== Metastasis-associated protein MTA2 (Mta2) in Cricetulus griseus ==

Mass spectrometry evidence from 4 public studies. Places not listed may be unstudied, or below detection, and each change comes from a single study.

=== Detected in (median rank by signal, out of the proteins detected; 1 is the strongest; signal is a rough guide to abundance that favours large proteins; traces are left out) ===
- CHO-K1GS cells | no. 860 of 4700 (1 study)
- CHO-K1 cells | no. 1400 of 4400 (3 studies, 1200 to 2100)

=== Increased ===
- concentrated feed (hyperosmolality) vs control medium addition, day 6, in CHO DP-12 cells in fed-batch suspension culture, day 6: quantified only in feed day 6 (n=4)
- concentrated feed (hyperosmolality) vs control medium addition, day 8, in CHO DP-12 cells in fed-batch suspension culture, day 8: quantified only in feed day 8 (n=4)

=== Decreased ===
- stationary phase (168 h) vs exponential growth phase (96 h), in non-antibody-producing CHO-K1GS cells grown in shake-flask culture: 1.8× (n=4)